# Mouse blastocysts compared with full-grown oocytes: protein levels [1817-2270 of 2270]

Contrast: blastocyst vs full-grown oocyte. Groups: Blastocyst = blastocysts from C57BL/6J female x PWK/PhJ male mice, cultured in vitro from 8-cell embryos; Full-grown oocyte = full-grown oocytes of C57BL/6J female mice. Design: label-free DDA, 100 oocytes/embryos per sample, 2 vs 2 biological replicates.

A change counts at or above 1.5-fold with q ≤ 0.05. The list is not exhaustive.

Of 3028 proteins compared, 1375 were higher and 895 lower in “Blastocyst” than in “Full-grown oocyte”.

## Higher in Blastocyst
Metap2: 2.3x, q=0.003; Dars1: 2.2x, q=0.003; Pcbp1: 2.2x, q=0.002; Otud6b: 2.2x, q=0.02; Atp5f1b: 2.2x, q=0.001; Hspa9: 2.2x, q=0.008; Sympk: 2.2x, q=0.006; Psmd13: 2.2x, q=0.002; Lbr: 2.2x, q=0.01; Stam2: 2.2x, q=0.03; Ugp2: 2.2x, q=0.005.
Sbds: 2.2x, q=0.006; Actn4: 2.2x, q=0.01; Pdlim1: 2.2x, q=0.01; Drg1: 2.2x, q=0.008; Ap2b1: 2.2x, q=0.003; Eif1b: 2.2x, q=0.004; Pcna: 2.2x, q=0.002; Trmt112: 2.2x, q=0.005; Vps4b: 2.2x, q=0.04; Fubp1: 2.2x, q=0.01; Dhx29: 2.1x, q=0.01.
Lars1: 2.1x, q=0.003; Adrm1: 2.1x, q=0.01; Glud1: 2.1x, q=0.005; Stk24: 2.1x, q=0.004; Sh3gl1: 2.1x, q=0.02; Nup35: 2.1x, q=0.02; Gfm1: 2.1x, q=0.004; Glg1: 2.1x, q=0.009; Rpap3: 2.1x, q=0.01; Spint1: 2.1x, q=0.01; Psma3: 2.1x, q=0.02.
Stt3a: 2.1x, q=0.01; Hmgcs1: 2.1x, q=0.01; Ppp1cc: 2.1x, q=0.02; Ufl1: 2.1x, q=0.02; Nub1: 2x, q=0.003; Eif3k: 2x, q=0.01; Gcdh: 2x, q=0.01; Srp68: 2x, q=0.02; Polr2c: 2x, q=0.01; Srp54: 2x, q=0.01; Psmd12: 2x, q=0.006.
Ap1g1: 2x, q=0.007; Dtymk: 2x, q=0.02; Gna13: 2x, q=0.01; Ubl7: 2x, q=0.03; Eif4b: 2x, q=0.01; Pdhb: 2x, q=0.002; Faf1: 2x, q=0.009; Psma4: 2x, q=0.003; Eif2d: 2x, q=0.01; Tars1: 2x, q=0.008; Slc25a3: 2x, q=0.003.
Abi1: 2x, q=0.04; Ap2m1: 2x, q=0.05; Flii: 2x, q=0.008; Ube2l3: 2x, q=0.04; Trip13: 1.9x, q=0.01; Psmc3: 1.9x, q=0.004; Psmd4: 1.9x, q=0.007; Psma1: 1.9x, q=0.009; Nup54: 1.9x, q=0.02; Mad2l1: 1.9x, q=0.02; Tufm: 1.9x, q=0.01.
Dync1li2: 1.9x, q=0.02; Prdx4: 1.9x, q=0.005; Paics: 1.9x, q=0.008; Ostf1: 1.9x, q=0.004; Fkbp4: 1.9x, q=0.02; Ubxn7: 1.9x, q=0.02; Drg2: 1.9x, q=0.02; Pdha1: 1.9x, q=0.004; Racgap1: 1.9x, q=0.02; Dnajc11: 1.9x, q=0.01; Psma7: 1.9x, q=0.006.
Mdh2: 1.9x, q=0.006; Tomm70: 1.9x, q=0.01; Agfg1: 1.9x, q=0.03; Nasp: 1.9x, q=0.009; Macf1: 1.9x, q=0.003; Fkbp3: 1.9x, q=0.03; Nup214: 1.9x, q=0.008; Dbnl: 1.9x, q=0.01; Actl6a: 1.9x, q=0.01; Eef2: 1.9x, q=0.002; Srpk1: 1.9x, q=0.01.
Ppil1: 1.8x, q=0.02; Ola1: 1.8x, q=0.02; Nup58: 1.8x, q=0.04; Dazap1: 1.8x, q=0.02; Psma2: 1.8x, q=0.02; Ncaph: 1.8x, q=0.03; Anapc1: 1.8x, q=0.04; Psmd11: 1.8x, q=0.006; Mtdh: 1.8x, q=0.02; Vmp1: 1.8x, q=0.04; Chaf1a: 1.8x, q=0.05.
Slc25a20: 1.8x, q=0.02; Psma6: 1.8x, q=0.005; Cnbp: 1.8x, q=0.01; Clasp2: 1.8x, q=0.04; Ube2c: 1.8x, q=0.03; Adprs: 1.8x, q=0.04; Ahcy: 1.8x, q=0.003; Cpsf1: 1.8x, q=0.04; Lage3: 1.8x, q=0.03; Smap1: 1.8x, q=0.02; Ssbp1: 1.8x, q=0.03.
Eif4g1: 1.8x, q=0.004; Fkbp8: 1.7x, q=0.02; Eif2b5: 1.7x, q=0.03; Coq6: 1.7x, q=0.04; Pex19: 1.7x, q=0.05; Nup98: 1.7x, q=0.01; Csde1: 1.7x, q=0.01; Psmb6: 1.7x, q=0.01; Capns1: 1.7x, q=0.03; Banf1: 1.7x, q=0.009; Ruvbl1: 1.7x, q=0.004.
Myo9a: 1.7x, q=0.01; Flnb: 1.7x, q=0.004; Mmut: 1.7x, q=0.04; Cpsf3: 1.7x, q=0.02; Med17: 1.7x, q=0.05; Psmb3: 1.7x, q=0.007; Psmb5: 1.7x, q=0.02; Eif2b4: 1.7x, q=0.03; Psmd1: 1.7x, q=0.005; Aimp1: 1.7x, q=0.007; Eif4a1: 1.7x, q=0.01.
Glod4: 1.7x, q=0.01; Eif6: 1.7x, q=0.01; Ppp1ca: 1.7x, q=0.009; Atp5f1a: 1.7x, q=0.03; Lrpap1: 1.7x, q=0.04; Slc25a10: 1.6x, q=0.03; Isyna1: 1.6x, q=0.01; Idh3g: 1.6x, q=0.008; Arpc4: 1.6x, q=0.03; Atp5pd: 1.6x, q=0.01; Myh9: 1.6x, q=0.02.
Eif2b2: 1.6x, q=0.03; Arhgap17: 1.6x, q=0.04; Tigar: 1.6x, q=0.02; Elac2: 1.6x, q=0.03; Actr2: 1.6x, q=0.01; Xpo1: 1.6x, q=0.009; Nfu1: 1.6x, q=0.03; Prdx3: 1.6x, q=0.03; Cab39: 1.5x, q=0.02; Eif2s3x: 1.5x, q=0.03; Phb1: 1.5x, q=0.01.
Picalm: 1.5x, q=0.04; Ppid: 1.5x, q=0.02; Phb2: 1.5x, q=0.009; Twf1: 1.5x, q=0.04; Ubap2: 1.5x, q=0.04; Eif2s1: 1.5x, q=0.01; Ranbp1: 1.5x, q=0.02; Psmc4: 1.5x, q=0.03; Tnpo1: 1.5x, q=0.02.

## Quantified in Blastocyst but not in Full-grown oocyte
Cdca3: 2/2 replicates; Urb1: 2/2 replicates; Znf598: 2/2 replicates; Rnf7: 2/2 replicates; Grhl2: 2/2 replicates; Mettl16: 2/2 replicates; Yy1: 2/2 replicates; Spout1: 2/2 replicates; Mrpl50: 2/2 replicates; Washc3: 2/2 replicates; Pou2f1/Pou2f3/Pou2f2: 2/2 replicates; Egln1: 2/2 replicates; Brd8: 2/2 replicates; Bcas3: 2/2 replicates; Mrps5: 2/2 replicates; Asf1a: 2/2 replicates; Abracl: 2/2 replicates.
Plod1: 2/2 replicates; Fbxl20: 2/2 replicates; Prmt6: 2/2 replicates; Cdc40: 2/2 replicates; Ints1: 2/2 replicates; Fnbp4: 2/2 replicates; Shroom3: 2/2 replicates; Prim1: 2/2 replicates; Commd10: 2/2 replicates; Ankh: 2/2 replicates; Arhgef1: 2/2 replicates; Bri3bp: 2/2 replicates; Usp33: 2/2 replicates; Cdkn2aip: 2/2 replicates; Mrpl38: 2/2 replicates; Baz2a: 2/2 replicates; Ckap4: 2/2 replicates.
Exosc1: 2/2 replicates; Ppil3: 2/2 replicates; Acsl3: 2/2 replicates; Mrpl4: 2/2 replicates; Pgm3: 2/2 replicates; Aacs: 2/2 replicates; Arglu1: 2/2 replicates; Wdr4: 2/2 replicates; Ccnk: 2/2 replicates; Crnkl1: 2/2 replicates; Tma16: 2/2 replicates; Prpf38a: 2/2 replicates; Ints14: 2/2 replicates; Mrpl58: 2/2 replicates; Slc29a1: 2/2 replicates; Ints6: 2/2 replicates; Riox1: 2/2 replicates.
Safb2: 2/2 replicates; Cdca8: 2/2 replicates; Bckdhb: 2/2 replicates; Hspb1: 2/2 replicates; Rtf1: 2/2 replicates; Ccdc25: 2/2 replicates; Mrpl53: 2/2 replicates; Ddx51: 2/2 replicates; Ddx24: 2/2 replicates; Ngdn: 2/2 replicates; Nelfa: 2/2 replicates; Iws1: 2/2 replicates; Uevld: 2/2 replicates; Abca3: 2/2 replicates; Mrps25: 2/2 replicates; Ythdc1: 2/2 replicates; Cdk9: 2/2 replicates.
Cdc23: 2/2 replicates; Rpp38: 2/2 replicates; Cmc1: 2/2 replicates; Znhit6: 2/2 replicates; Mrps2: 2/2 replicates; Ddx3y: 2/2 replicates; Crebbp/Ep300: 2/2 replicates; Tmx3: 2/2 replicates; Comt: 2/2 replicates; Map2k6: 2/2 replicates; P4ha2: 2/2 replicates; Ep400: 2/2 replicates; Lias: 2/2 replicates; Nmt2: 2/2 replicates; Hsd17b8: 2/2 replicates; Bud13: 2/2 replicates; Xpo4: 2/2 replicates.
Hspg2: 2/2 replicates; Ints8: 2/2 replicates; Tinagl1: 2/2 replicates; Vhl: 2/2 replicates; Esrp2: 2/2 replicates; Isca2: 2/2 replicates; Zc3hc1: 2/2 replicates; Sdhaf2: 2/2 replicates; Adi1: 2/2 replicates; Custos: 2/2 replicates; Rad54l2: 2/2 replicates; Gemin2: 2/2 replicates; UPF0488 protein C8orf33 homolog (Q3U6N9): 2/2 replicates; Ppil2: 2/2 replicates; Cacul1: 2/2 replicates; Cmss1: 2/2 replicates; Keap1: 2/2 replicates.

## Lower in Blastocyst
Lpcat1: 2.1x, q=0.01; Grcc10: 2.1x, q=0.02; Vbp1: 2.1x, q=0.02; Pank3: 2.1x, q=0.02; Ubfd1: 2.1x, q=0.004; Rabggta: 2.1x, q=0.02; Aass: 2.1x, q=0.002; Acot7: 2.1x, q=0.008; Gorasp2: 2.1x, q=0.03; Htt: 2.1x, q=0.01; Ywhab: 2.1x, q=0.04; Cit: 2.1x, q=0.03; Efl1: 2.1x, q=0.008; Atox1: 2.1x, q=0.002; RtcA: 2.1x, q=0.006; Rab5b: 2.1x, q=0.006; Pcmt1: 2.1x, q=0.003.
Me2: 2.1x, q=0.01; Ttll12: 2.1x, q=0.005; Ybx3: 2.1x, q=0.01; Dnajc10: 2.1x, q=0.02; Rcn2: 2.1x, q=0.01; Vps26a: 2.1x, q=0.009; Ckb: 2.1x, q=0.001; Atp2b1: 2.1x, q=0.006; Rap2b: 2.1x, q=0.02; Ktn1: 2.1x, q=0.002; Esd: 2.1x, q=0.006; Nans: 2x, q=0.005; Uso1: 2x, q=0.002; Gk: 2x, q=0.01; Clpb: 2x, q=0.004; Sypl1: 2x, q=0.02; Cox6b1: 2x, q=0.04.
Hikeshi: 2x, q=0.007; Arpc1a: 2x, q=0.02; Fermt2: 2x, q=0.006; Actr1a: 2x, q=0.01; Ganab: 2x, q=0.002; Scp2: 2x, q=0.008; Tuba1c: 2x, q=0.002; Strip1: 2x, q=0.03; Ephx2: 2x, q=0.03; Fip1l1: 2x, q=0.005; Armc1: 2x, q=0.04; Atp11c: 2x, q=0.02; Tubb5: 2x, q=0.003; Hsdl2: 2x, q=0.01; Copg2: 2x, q=0.01; Sdf2: 2x, q=0.03; Tubb4b: 2x, q=0.005.
Hspa4: 2x, q=0.002; Akap12: 1.9x, q=0.008; Dera: 1.9x, q=0.03; Tbcc: 1.9x, q=0.02; Gapdh: 1.9x, q=0.002; Mlec: 1.9x, q=0.01; Gdi1: 1.9x, q=0.006; Vta1: 1.9x, q=0.01; Copb1: 1.9x, q=0.002; Rab7a: 1.9x, q=0.002; Copg1: 1.9x, q=0.01; Ubr4: 1.9x, q=0.002; Ap2a1: 1.9x, q=0.007; Ppp2r5c: 1.9x, q=0.02; Dync1h1: 1.9x, q=0.002; Rida: 1.9x, q=0.02; Ddi2: 1.9x, q=0.004.
Abcb6: 1.9x, q=0.03; Mthfd1l: 1.9x, q=0.007; Dhfr: 1.9x, q=0.006; Hsp90aa1: 1.9x, q=0.006; Mtor: 1.9x, q=0.02; Preb: 1.9x, q=0.02; Cog7: 1.9x, q=0.02; Copz1: 1.9x, q=0.006; Erp29: 1.9x, q=0.01; Cand1: 1.9x, q=0.002; Bin2: 1.9x, q=0.02; Fahd2a: 1.9x, q=0.006; Tuba4a: 1.9x, q=0.04; Sod1: 1.9x, q=0.02; Polr2d: 1.9x, q=0.007; Ube2a: 1.8x, q=0.03; Rragc: 1.8x, q=0.03.
Copa: 1.8x, q=0.005; Hint1: 1.8x, q=0.05; Mob4: 1.8x, q=0.04; Lamtor2: 1.8x, q=0.01; Scfd1: 1.8x, q=0.004; Xrcc5: 1.8x, q=0.01; Tm9sf3: 1.8x, q=0.01; Tubg1/Tubg2: 1.8x, q=0.03; Kpnb1: 1.8x, q=0.003; Tln2: 1.8x, q=0.007; Mgst3: 1.8x, q=0.008; Gsta4: 1.8x, q=0.02; Rhot1: 1.8x, q=0.009; Pdzk1: 1.8x, q=0.01; Ap1b1: 1.8x, q=0.005; Lrrc47: 1.8x, q=0.006; Mycbp: 1.8x, q=0.01.
Cltc: 1.8x, q=0.004; Naxe: 1.8x, q=0.008; Kif2a: 1.8x, q=0.01; Gnb2: 1.8x, q=0.007; Vps35: 1.8x, q=0.007; Vps45: 1.8x, q=0.03; Ddt: 1.7x, q=0.006; Pitrm1: 1.7x, q=0.003; Adh5: 1.7x, q=0.03; Actr1b: 1.7x, q=0.03; Ppp1r7: 1.7x, q=0.03; Csnk1e/Csnk1d: 1.7x, q=0.03; Fntb: 1.7x, q=0.04; Cox4i1: 1.7x, q=0.03; Slc25a31: 1.7x, q=0.03; Echdc3: 1.7x, q=0.03; Pex3: 1.7x, q=0.04.
Wdr11: 1.7x, q=0.03; Cpt2: 1.7x, q=0.02; Crk: 1.7x, q=0.02; Kgd4: 1.7x, q=0.008; Cpne3: 1.7x, q=0.01; Nubpl: 1.7x, q=0.04; Napa: 1.7x, q=0.008; Golga2: 1.7x, q=0.04; Cnot9: 1.7x, q=0.02; Ppa1: 1.7x, q=0.005; Usp4: 1.7x, q=0.05; Copb2: 1.7x, q=0.005; Osbpl8: 1.7x, q=0.02; Hagh: 1.7x, q=0.05; Sec22b: 1.7x, q=0.01; Flna: 1.7x, q=0.02; Tfam: 1.7x, q=0.03.
Tpd52l2: 1.7x, q=0.009; Ppox: 1.7x, q=0.02; Upf1: 1.7x, q=0.009; Prodh: 1.7x, q=0.03; Gnai2: 1.7x, q=0.01; Qars1: 1.7x, q=0.006; Tm9sf4: 1.7x, q=0.03; Mecr: 1.7x, q=0.004; Wdtc1: 1.7x, q=0.03; Atad1: 1.7x, q=0.02; Pfdn6: 1.7x, q=0.02; Cope: 1.7x, q=0.02; Hibadh: 1.6x, q=0.01; Sec23a: 1.6x, q=0.03; Chmp5: 1.6x, q=0.05; Ddost: 1.6x, q=0.01; Naa50: 1.6x, q=0.03.
Mdh1: 1.6x, q=0.01; Dynlrb1: 1.6x, q=0.02; Wdr1: 1.6x, q=0.005; Chmp2a: 1.6x, q=0.03; Cdk1: 1.6x, q=0.008; Adpgk: 1.6x, q=0.02; Erp44: 1.6x, q=0.02; Hypk: 1.6x, q=0.02; Stat3: 1.6x, q=0.009; Ivd: 1.6x, q=0.03; Lman1: 1.6x, q=0.03; Lamtor5: 1.6x, q=0.01; Aldh16a1: 1.6x, q=0.03; Atp6v1g1: 1.6x, q=0.04; Sugt1: 1.6x, q=0.04; Tpp2: 1.6x, q=0.01; Camsap3: 1.6x, q=0.03.
Ogdh: 1.6x, q=0.007; Dnajc7: 1.6x, q=0.007; Hsd17b10: 1.6x, q=0.03; Gpx1: 1.6x, q=0.02; Atp1b3: 1.6x, q=0.03; Cmpk1: 1.6x, q=0.03; Opa1: 1.6x, q=0.01; Pcbp2: 1.5x, q=0.009; Ptges3: 1.5x, q=0.05; Stx12: 1.5x, q=0.02; Aldoa: 1.5x, q=0.01; Tubb3: 1.5x, q=0.03; Dnaja3: 1.5x, q=0.02; Mtx2: 1.5x, q=0.04; Fxr1: 1.5x, q=0.01; Mtco2: 1.5x, q=0.04; Nadk2: 1.5x, q=0.03.
Cnot1: 1.5x, q=0.02; Cbr1: 1.5x, q=0.03.